Proteins co-purifying with V5-tagged Sec13b from Paradiplonema papillatum cells

Sec13b is the second of two Sec13 paralogues in the diplonemid protist Paradiplonema papillatum. It was tagged with a V5 epitope in cells that also express protein A-tagged Sec13a, then pulled down with anti-V5 magnetic beads and compared with the same procedure on wild-type cells. Sec16 is a large scaffold protein that organizes ER exit sites where COPII vesicles form.

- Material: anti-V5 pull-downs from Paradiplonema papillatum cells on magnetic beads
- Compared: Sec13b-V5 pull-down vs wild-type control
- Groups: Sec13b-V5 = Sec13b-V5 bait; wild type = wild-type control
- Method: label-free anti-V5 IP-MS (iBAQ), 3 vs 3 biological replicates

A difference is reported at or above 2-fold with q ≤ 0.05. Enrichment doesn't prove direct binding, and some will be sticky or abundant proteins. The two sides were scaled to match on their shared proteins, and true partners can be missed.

Of 1255 proteins tested, 2 were enriched.

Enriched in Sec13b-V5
{"id": "DIPPA_35934.mRNA.1", "description": "Protein transport protein SEC13", "fold change": "1100×"}
{"id": "DIPPA_10282.mRNA.1", "description": "hypothetical protein", "fold change": "150×"}

The Sec13b bait is strongly enriched, together with DIPPA_10282, which is annotated only as hypothetical but which the study identifies by phylogeny as the diplonemid Sec16 orthologue. Neither Sec13a nor Sec31 passes the enrichment threshold, in keeping with a division of labour between the two paralogues.